== Saccharomyces cerevisiae Ribosome biogenesis ATPase RIX7 (RIX7) ==

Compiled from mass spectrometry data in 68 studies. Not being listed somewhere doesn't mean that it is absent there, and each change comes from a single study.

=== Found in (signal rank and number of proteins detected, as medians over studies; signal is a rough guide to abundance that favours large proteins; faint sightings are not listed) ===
cultured cells | #1200 of 3400 (57 studies, middle half 970 to 1500)

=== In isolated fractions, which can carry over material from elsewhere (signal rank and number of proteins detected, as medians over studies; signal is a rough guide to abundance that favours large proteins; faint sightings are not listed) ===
cultured cells, ribosomes | #270 of 1900 (1 study)
cultured cells, nucleus | #370 of 3400 (1 study)
cultured cells, chromatin | #470 of 4300 (2 studies, 280 to 660)
cultured cells, 78,000 g pellet | #530 of 2800 (1 study)
cultured cells, ER membranes, Rtn1 immunoisolation | #540 of 2300 (1 study)
cultured cells, 24,000 g pellet | #760 of 3400 (1 study)
cultured cells, 12,000 g pellet | #910 of 3600 (1 study)
cultured cells, insoluble fraction | #860 of 3200 (2 studies, 810 to 910)
cultured cells, carbonate-washed membranes | #870 of 2900 (1 study)
cultured cells, crude membranes | #960 of 3500 (1 study)
cultured cells, 6,000 g pellet | #1200 of 4000 (1 study)

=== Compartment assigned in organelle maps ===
nucleus | yeast cells

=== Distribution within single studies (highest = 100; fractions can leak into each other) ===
fractions of cultured cells: 100 kDa filter retentate 100, 50 kDa filter retentate 57, 30 kDa filter retentate 20
fractions of cultured cells: 78,000 g pellet 100, 24,000 g pellet 75, 12,000 g pellet 65, 6,000 g pellet 63, down to 3,000 g pellet 28

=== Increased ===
soluble fraction of Saccharomyces cerevisiae cultures; 37 °C for 30 min then recovery at 25 °C vs 25 °C: 2× (n=3)
soluble fraction of Saccharomyces cerevisiae cultures; 42 °C for 30 min then recovery at 25 °C vs 25 °C: 1.8× (n=3)
sucrose gradient fractions of formaldehyde-crosslinked cytoplasmic extracts from Saccharomyces cerevisiae BY4741 cells; 0.45 mM H2O2 (15 min) vs untreated, monosome fraction: 3.2× (n=4)
sucrose gradient fractions of formaldehyde-crosslinked cytoplasmic extracts from Saccharomyces cerevisiae BY4741 cells; 10 mM 3-AT (15 min) vs untreated, monosome fraction: 3.3× (n=4)
Saccharomyces cerevisiae cells; 2 h recovery vs YPE growth, wild type: 2× (n=3)

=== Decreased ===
wild-type Saccharomyces cerevisiae cells grown in SCD medium; tunicamycin (4 h) vs untreated: 1.6× (n=4)
wild-type Saccharomyces cerevisiae cells grown in SCD medium; tunicamycin (4 h) vs untreated, in rpn4 deletion cells: 1.6× (n=4)
soluble fraction of Saccharomyces cerevisiae cultures; 46 °C for 10 min vs 25 °C: quantified only in 25 °C (n=3)
soluble fraction of Saccharomyces cerevisiae cultures; 46 °C for 30 min vs 25 °C: quantified only in 25 °C (n=3)
Saccharomyces cerevisiae chemostat cultures at dilution rate 0.2 per hour; nitrogen limitation (C/N 50) vs carbon limitation: 1.4× (n=2)
Saccharomyces cerevisiae cells; 42 °C for 60 min vs 25 °C, wild type: 2.3× (n=3)
Saccharomyces cerevisiae cells; ethanol vs glucose as carbon source, wild type: 9.2× (n=4)

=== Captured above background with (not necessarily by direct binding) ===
GFP-trap pull-downs from Saccharomyces cerevisiae W303 cells; Mcm4-GFP pull-down vs untagged control, both untreated: 12× (n=4)
GFP-trap pull-downs from Saccharomyces cerevisiae W303 cells; Mcm4-GFP pull-down vs untagged control, both with MMS: 5.1× (n=3)
anti-Myc pull-downs from Saccharomyces cerevisiae cells; Myc-tagged wild-type Stm1 pull-down vs control pull-down: quantified only in Stm1 WT (n=3)

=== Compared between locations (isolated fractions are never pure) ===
high-speed sedimentation fractions of cross-linked lysate of Saccharomyces cerevisiae cells expressing Myc-tagged Tpk3; pellet vs supernatant fraction, unstressed: 5.9× higher (n=3)
Saccharomyces cerevisiae cells expressing Elo3 bait grown in SCD complete medium; Elo3-isolated ER membranes vs whole cell lysate: 1.7× higher (n=3)
Saccharomyces cerevisiae cells expressing Rtn1 bait grown in SCD complete medium; Rtn1-isolated ER membranes vs whole cell lysate: 1.9× higher (n=3)

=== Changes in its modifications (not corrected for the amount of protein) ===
S158 phosphorylation (Q07844): Saccharomyces cerevisiae cells grown in synthetic dextrose complete medium; rapamycin for 1 h vs untreated, in npr1 deletion cells: 2.4× lower (n=3)
S158 phosphorylation (Q07844): Saccharomyces cerevisiae wild-type cells grown in synthetic dextrose complete medium; nitrogen starvation vs exponential growth, wild type: 2.1× lower (n=6)